H3BRJ5 (Tripartite motif-containing protein 59), Homo sapiens

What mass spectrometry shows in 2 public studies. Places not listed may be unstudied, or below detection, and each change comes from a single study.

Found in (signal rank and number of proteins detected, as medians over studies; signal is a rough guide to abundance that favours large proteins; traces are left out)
renal proximal tubular epithelial cells — rank 2500 of 7500 (1 study)
renal proximal tubular epithelial cells (Homo sapiens with BK polyomavirus) — rank 2600 of 7500 (1 study)
urothelial cells (Homo sapiens with BK polyomavirus) — rank 3200 of 7500 (1 study)
urothelial cells — rank 3200 of 7500 (1 study)

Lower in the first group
human HCT116 cells with auxin-inducible degron-tagged UPF1 | auxin-induced UPF1 depletion (24 h) vs DMSO | 1.7x (n=4)